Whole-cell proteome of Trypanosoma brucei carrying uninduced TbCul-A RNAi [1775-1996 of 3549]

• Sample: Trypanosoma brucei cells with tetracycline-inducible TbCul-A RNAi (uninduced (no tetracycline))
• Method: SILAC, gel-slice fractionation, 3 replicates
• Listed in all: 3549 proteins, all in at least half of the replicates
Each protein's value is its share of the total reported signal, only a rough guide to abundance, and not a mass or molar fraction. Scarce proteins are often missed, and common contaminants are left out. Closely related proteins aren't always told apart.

gene or accession	name	abundance (ppm)	detected in
Tb927.6.4800	hypothetical protein, conserved	23	3/3
Tb927.10.15410	glycosomal malate dehydrogenase (gMDH)	23	3/3
Tb927.4.890	small nuclear ribonucleoprotein SmD3, putative (SmD3)	23	3/3
Tb927.9.5440	actin, putative	23	3/3
Tb927.5.780	hypothetical protein, conserved	23	3/3
Tb927.11.6050	hypothetical protein, conserved	23	3/3
Tb927.11.2110	hypothetical protein, conserved	23	3/3
Tb927.9.9580	tubulin tyrosine ligase protein, putative	23	3/3
Tb927.3.1800	hypothetical protein, conserved	23	3/3
Tb927.3.3940	RNA-binding protein, putative (DRBD11)	23	3/3
Tb927.9.13970	hypothetical protein, conserved	23	3/3
Tb927.5.4440	dynein light chain, putative	23	3/3
Tb927.5.3580	phosphoglycerate mutase protein, putative	23	3/3
TB927.1.860	Transmembrane protein	22	3/3
Tb927.3.2030	acylphosphatase, putative	22	3/3
TB927.1.4340	Uncharacterized protein	22	3/3
Tb927.3.2840	inorganic pyrophosphatase, putative	22	3/3
Tb927.6.3870	RNA-binding protein, putative (SGN1)	22	3/3
Tb927.11.9100	hypothetical protein, conserved	22	3/3
Tb927.9.9230	hypothetical protein, conserved	22	3/3
Tb927.2.3180	kinetoplast polyadenylation/uridylation factor 1 (PPR1)	22	3/3
Tb927.10.8630	hypothetical protein, conserved	22	3/3
Tb927.7.4020	protein phosphatase 2C, putative	22	3/3
Tb927.10.510	hypothetical protein, conserved	22	3/3
Tb927.10.13880	hypothetical protein, conserved	22	3/3
Tb927.10.10030	hypothetical protein, conserved	22	3/3
Tb927.10.2350	pyruvate dehydrogenase complex E3 binding protein, putative	22	3/3
Tb927.2.4410	hypothetical protein, conserved	22	3/3
Tb927.7.280	cyclophilin-type peptidyl-prolyl cis-trans isomerase, putative (PPIase)	22	3/3
Tb927.3.1690	hypothetical protein, conserved	22	3/3
Tb927.3.3120	hypothetical protein, conserved	22	3/3
Tb927.8.5030	trafficking protein particle complex subunit 3, putative,TRAPP, putative,transport protein particle (TRAPP) component, Bet3, putative	22	3/3
Tb927.2.2230	hypothetical protein, conserved	22	3/3
Tb927.10.8420	target of rapamycin (TOR) kinase 1 (TOR1)	22	3/3
Tb927.11.7480	vacuolar type h ATPase subunit, putative	22	3/3
Tb927.8.7090	hypothetical protein, conserved	22	3/3
Tb927.4.600	hypothetical protein, conserved	22	3/3
Tb927.11.5040	leucine-rich repeat protein (LRRP), putative	22	3/3
Tb927.7.2710	NADH-cytochrome b5 reductase, putative	22	3/3
Tb927.8.7450	myosin heavy chain kinase A, putative	22	3/3
Tb927.10.5050	hypothetical protein, conserved	22	3/3
Tb927.5.590	protein phosphatase 1, regulatory subunit, putative	22	3/3
Tb927.8.610	hypothetical protein, conserved	22	3/3
Tb06.3A7.960	hypothetical protein	22	3/3
Tb927.11.8030	hypothetical protein, conserved	22	3/3
Tb927.8.5140	diacylglycerol kinase, putative	21	3/3
Tb927.10.6610	chaperone protein DNAj, putative	21	3/3
Tb927.9.5220	hypothetical protein, conserved	21	3/3
Tb927.4.5200	nucleoporin (NUP54/57), putative (TbNup62)	21	3/3
Tb927.11.4570	small GTPase, putative,small GTP-binding protein Rab5b, putative (RAB5B)	21	3/3
Tb927.10.13650	ARF-like 2-binding protein, putative	21	3/3
Tb927.5.500	hypothetical protein, conserved	21	3/3
Tb927.9.13240	hypothetical protein, conserved	21	3/3
Tb927.5.1580	CCCH zinc-finger protein (ZC3H13)	21	3/3
Tb927.11.1110	calpain, putative	21	3/3
Tb927.9.15470	kinesin, putative	21	3/3
Tb927.7.7050	hypothetical protein, conserved	21	3/3
Tb927.11.320	unspecified product	21	3/3
Tb927.4.3380	myosin IB heavy chain, putative	21	3/3
Tb927.11.13690.1	unspecified product	21	3/3
Tb927.8.3710	hypothetical protein, conserved	21	3/3
Tb927.3.640	hypothetical protein, conserved	21	3/3
TB927.1.1710	Transmembrane protein, conserved	21	3/3
Tb11.v5.0670	retrotransposon hot spot (RHS) protein, putative	21	3/3
Tb927.8.2380	ABC transporter, putative	21	3/3
Tb927.8.6250	hypothetical protein, conserved	21	3/3
Tb927.9.4420	hypothetical protein, conserved	21	3/3
Tb927.10.520	hypothetical protein, conserved	21	3/3
Tb927.11.1670	cysteine desulfurase	21	3/3
TB927.1.3910	Cdc23 domain-containing protein	21	3/3
Tb927.10.7550	hypothetical protein, conserved	21	3/3
Tb927.11.7240	dynein regulatory complex subunit (CMF70)	21	3/3
Tb927.4.3840	nucleolar protein, putative	21	3/3
Tb927.11.13970	Pab1p-dependent poly(A) ribonuclease subunit, putative	21	3/3
Tb927.7.3750	TFIIF-stimulated CTD phosphatase, putative	21	3/3
Tb927.9.3870	hypothetical protein, conserved	21	3/3
Tb927.10.7140	membrane-bound acid phosphatase 2 (MBAP2)	21	3/3
Tb927.10.1860	hypothetical protein, conserved	21	3/3
Tb927.5.2620	hypothetical protein, conserved	20	3/3
Tb927.9.2290	hypothetical protein, conserved	20	3/3
Tb927.6.3890	replication factor C, subunit 2, putative	20	3/3
Tb927.10.11530	hypothetical protein, conserved	20	3/3
Tb927.9.6350	inositol-1(or 4)-monophosphatase, putative (IMPase)	20	3/3
Tb927.10.5880	Proteophosphoglycan, putative	20	3/3
Tb927.2.1120	retrotransposon hot spot protein (RHS, pseudogene), putative,retrotransposon hot spot protein 4 (RHS4), point mutation	20	3/3
Tb927.9.15050	trypanin-related protein, putative	20	3/3
Tb927.6.1140	dolichyl-P-Man:GDP-Man5GlcNAc2-PP-dolichyl alpha-1,2-mannosyltransferase, putative	20	3/3
Tb927.8.6270	hypothetical protein, conserved	20	3/3
Tb927.9.8260	rhomboid-like protein,serine peptidase, Clan S- , family S54, putative	20	3/3
Tb927.5.2640	hypothetical protein, conserved	20	3/3
Tb927.6.3340	hypothetical protein, conserved	20	3/3
Tb927.8.6640	hypothetical protein, conserved	20	3/3
Tb927.11.3700	hypothetical protein, conserved	20	3/3
Tb927.9.6870	RNA-binding protein, putative (RBSR1)	20	3/3
Tb927.11.10010	vacuolar sorting-associated protein-like, putative	20	3/3
Tb927.7.7250	hypothetical protein, conserved	20	3/3
Tb927.11.4530	N-acetyltransferase subunit ARD1 (ARD1)	20	3/3
Tb927.3.3850	hypothetical protein, conserved	20	3/3
Tb927.10.1980	hypothetical protein, conserved	20	3/3
Tb927.9.6430	Rab geranylgeranyl transferase component A, putative	20	3/3
Tb927.11.11720	FG-GAP repeat protein, putative	20	3/3
Tb927.5.3210	small ubiquitin-related modifier, putative (TbSUMO)	20	3/3
Tb927.10.6320	hypothetical protein, conserved	20	3/3
Tb927.6.2600	hypothetical protein, conserved	20	3/3
Tb927.10.350	protein kinase, putative	20	3/3
Tb927.5.3600	ATP-dependent DEAD/H RNA helicase, putative	20	3/3
Tb927.4.1310	ZFP family member, putative (ZC3H9)	20	3/3
Tb927.11.2200	DNA-directed RNA polymerase II, putative (RPB11)	20	3/3
Tb927.2.4990	hypothetical protein, conserved	20	3/3
Tb927.8.5070	hypothetical protein, conserved	20	3/3
Tb927.11.630	RNA polymerase I second largest subunit (RPA135)	20	3/3
Tb927.10.3090	hypothetical protein, conserved	20	3/3
Tb927.10.4900	TPR-repeat-containing chaperone protein DNAJ, putative,TPR repeat protein	20	3/3
Tb927.10.3920	hypothetical protein, conserved	20	3/3
Tb927.11.6420	hypothetical protein, conserved	19	3/3
Tb927.3.1340	ZFP family member, putative (ZC3H7)	19	3/3
Tb927.11.15930	hypothetical protein, conserved	19	3/3
Tb927.10.2130	hypothetical protein, conserved	19	3/3
Tb927.7.5950	protein associated with differentiation 3, putative	19	3/3
Tb927.5.3090	hypothetical protein, conserved	19	3/3
Tb927.10.14520	hypothetical protein, conserved	19	3/3
Tb927.9.2900	hypothetical protein, conserved	19	3/3
Tb927.5.1010	hypothetical protein, conserved	19	3/3
Tb927.8.2590	hypothetical protein, conserved	19	3/3
Tb927.6.3310	calpain-like cysteine peptidase, putative,cysteine peptidase, Clan CA, family C2, putative	19	3/3
Tb927.1.1370	rRNA biogenesis protein, putative	19	3/3
Tb927.11.15560	Nucleoporin (TbNup53a)	19	3/3
Tb927.9.2760	hypothetical protein, conserved	19	3/3
Tb927.11.9050	hypothetical protein, conserved	19	3/3
Tb927.8.5710	recombination initiation protein NBS1, putative	19	3/3
TB927.1.220	retrotransposon hot spot protein 1 (RHS1), putative	19	3/3
Tb11.02.5380	exosome complex exonuclease RRP44p homologue, putative	19	3/3
Tb927.8.8340	hypothetical protein, conserved	19	3/3
Tb927.9.5890	solanesyl-diphosphate synthase, putative	19	3/3
Tb927.7.3810	hypothetical protein, conserved	19	3/3
Tb927.11.1270	hypothetical protein, conserved	19	3/3
Tb927.11.6710	predicted tetratricopeptide repeat (TPR) protein	19	3/3
Tb927.11.7930	RNA polymerase B subunit RPB8, putative (RPB8)	19	3/3
Tb927.3.800	hypothetical protein, conserved	19	3/3
Tb927.8.590	carnitine O-palmitoyltransferase, putative	19	3/3
Tb927.11.12940	hypothetical protein, conserved	19	3/3
Tb927.11.16670	hypothetical protein, conserved	19	3/3
Tb927.7.4440	hypothetical protein, conserved	19	3/3
Tb927.11.11100	glucosamine 6-phosphate n-acetyltransferase (GNA1)	19	3/3
Tb927.11.2140	hypothetical protein, conserved	19	3/3
Tb927.3.720	zinc finger protein 2, putative (ZFP3)	19	3/3
Tb927.6.590	hypothetical protein, conserved	19	3/3
Tb927.10.14950	RNA binding protein, putative,zinc finger protein family member, putative (ZC3H40)	19	3/3
Tb927.11.11170	hypothetical protein, conserved	19	3/3
Tb927.8.6200	tubulin folding cofactor D, putative	18	3/3
Tb927.3.4600	hypothetical protein, conserved	18	3/3
Tb927.9.2600	hypothetical protein, conserved	18	3/3
Tb927.8.5020	hypothetical protein, conserved	18	3/3
Tb927.9.13100	ankyrin repeat protein, putative	18	3/3
Tb927.7.4990	hypothetical protein, conserved	18	3/3
Tb927.6.2220	hypothetical protein, conserved	18	3/3
Tb927.3.5500	DNA-directed RNA polymerase II subunit 3, putative,RNA polymerase subunit, putative (RPB3)	18	3/3
Tb927.11.8800	hypothetical protein, conserved	18	3/3
Tb927.3.2440	serine/threonine-protein kinase, putative,protein kinase, putative	18	3/3
Tb927.10.210	GPI transamidase component GAA1 (TbGAA1)	18	3/3
Tb927.4.3300	mitochondrial ATP-dependent zinc metallopeptidase, putative,metallo-peptidase, Clan MA(E) Family M41	18	3/3
Tb927.11.3790	hypothetical protein, conserved	18	3/3
Tb927.10.2260	hypothetical protein, conserved	18	3/3
Tb927.10.4780	GPI inositol deacylase precursor (GPIdeAc)	18	3/3
Tb927.10.7920	hypothetical protein, conserved	18	3/3
VTC1	Vacuolar transporter chaperone complex subunit 1	18	3/3
Tb927.10.1320	hypothetical protein, conserved	18	3/3
Tb927.10.12420	predicted S. cerevisiae Got1 homologue	18	3/3
Tb927.10.8820	hypothetical protein, conserved	18	3/3
Tb927.8.7250	hypothetical protein, conserved	18	2/3
Tb927.10.6360	hypothetical protein, conserved	18	3/3
Tb927.8.5090	DNA-directed RNA polymerase I largest subunit (RPA190)	18	3/3
Tb927.11.2070	hypothetical protein, conserved	18	3/3
Tb927.11.13080	hypothetical protein, conserved	18	3/3
Tb927.8.6080	hypothetical protein, conserved	18	3/3
Tb927.9.10200	hypothetical protein, conserved	18	3/3
Tb927.9.2420	hypothetical protein, conserved	18	3/3
Tb927.2.4780	hypothetical protein, conserved	18	3/3
Tb927.11.12060	hypothetical protein, conserved	18	3/3
Tb927.11.16080	hypothetical protein, conserved	18	3/3
Tb927.4.3160	dihydroxyacetone phosphate acyltransferase, putative (DAT)	18	3/3
Tb927.9.6040	E1-like ubiquitin-activating enzyme, putative (UBA5)	18	3/3
Tb927.9.11140	hypothetical protein, conserved	18	3/3
Tb927.5.4330	dihydrolipoamide branched chain transacylase, putative	18	3/3
Tb927.7.5090	hypothetical protein, conserved	18	3/3
Tb927.8.4080	hypothetical protein, conserved	18	3/3
Tb927.10.2790	hypothetical protein, conserved	18	3/3
Tb927.11.8180	hypothetical protein, conserved	18	3/3
Tb927.11.9760	hypothetical protein, conserved	18	3/3
Tb927.11.7060	acidocalcisomal pyrophosphatase	18	3/3
Tb927.9.9100	hypothetical protein, conserved	17	3/3
Tb927.3.4640	hypothetical protein, conserved	17	3/3
Tb927.6.3040	small GTP-binding protein Rab28, putative,Ras- related protein Rab-26 (Rab26), putative	17	3/3
Tb927.11.5890	hypothetical protein, conserved	17	3/3
Tb927.11.3880	actin, putative (TRYPARP)	17	3/3
Tb927.8.1230	hypothetical protein, conserved	17	3/3
Tb927.11.15210	hypothetical protein, conserved	17	3/3
Tb927.11.11090	Nucleoporin (TbNup140)	17	3/3
Tb927.8.8030	hypothetical protein, conserved	17	3/3
Tb927.4.4650	diphthine synthase, putative	17	3/3
Tb927.10.7130	hypothetical protein, conserved	17	3/3
Tb927.9.8820	hypothetical protein, conserved	17	3/3
TB927.1.4500	VTT domain-containing protein	17	3/3
Tb927.10.13480	protein kinase, putative	17	3/3
Tb927.10.12430	hypothetical protein, conserved	17	3/3
Tb927.3.4230	subtilisin-like serine peptidase,serine peptidase, clan SB, family S8-like protein	17	3/3
Tb927.4.2010	acyl-CoA binding protein, putative (ACBP)	17	3/3
Tb927.10.10350	protein kinase, putative	17	3/3
Tb927.6.4650	UV excision repair RAD23 protein, putative	17	3/3
Tb927.10.9870	hypothetical protein, conserved	17	3/3
Tb927.1.330	retrotransposon hot spot protein (RHS, pseudogene), putative	17	3/3
Tb927.10.13740	calcium-dependent lipid binding protein, putative,synaptotagmin, putative (CaLB)	17	3/3
Tb927.7.3170	hypothetical protein, conserved	17	3/3
Tb927.10.15290	hypothetical protein, conserved	17	3/3
Tb927.3.2470	pumilio RNA binding protein, putative (PUF8)	17	3/3
Tb927.3.2210	hypothetical protein, conserved	17	3/3
Tb927.9.10560	hypothetical protein, conserved	17	3/3
Tb927.11.9270	protein kinase,zinc finger protein kinase (ZFK)	17	2/3
Tb927.7.4690	hypothetical protein	17	3/3
Tb927.6.1530	hypothetical protein, conserved	17	3/3
Tb927.8.1810	rhomboid-like protein,serine peptidase, Clan S-, family S54, putative	17	3/3
Tb10.v4.0039	Uncharacterized protein	17	3/3